# Putative periplasmic transport protein (PA14_14230), Pseudomonas aeruginosa

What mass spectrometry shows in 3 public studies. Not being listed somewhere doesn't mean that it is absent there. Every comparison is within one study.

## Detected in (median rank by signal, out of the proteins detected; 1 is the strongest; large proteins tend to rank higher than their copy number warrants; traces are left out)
* pellicle biofilm — rank 340 of 1800 (1 study)

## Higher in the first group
* 10 h vs 1 h of growth, in Pseudomonas aeruginosa PA14 liquid cultures: 1.5x (n=4)

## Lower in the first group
* nutrient-replete growth vs 48 h nitrogen starvation, in Pseudomonas aeruginosa UCBPP-PA14 cells in MOPS minimal medium: 3.2x (n=4)